## TCDM_01367 6-phosphofructo-2-kinase/fructose-2 in Trypanosoma cruzi

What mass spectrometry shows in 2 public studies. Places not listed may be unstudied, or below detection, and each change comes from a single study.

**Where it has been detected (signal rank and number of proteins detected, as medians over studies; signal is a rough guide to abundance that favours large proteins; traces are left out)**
- cultured cells | no. 2100 of 3700 (1 study)

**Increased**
- amastigotes vs epimastigotes [Trypanosoma cruzi Sylvio X10 amastigotes purified from infected H9-C2 cardiomyocyte cultures vs Trypanosoma cruzi Sylvio X10 epimastigotes from axenic culture]: 2x (n=4)
- cell-derived trypomastigotes vs epimastigotes [Trypanosoma cruzi Sylvio X10 cell culture-derived trypomastigotes from infected H9-C2 cardiomyocyte cultures vs Trypanosoma cruzi Sylvio X10 epimastigotes from axenic culture]: 2x (n=4)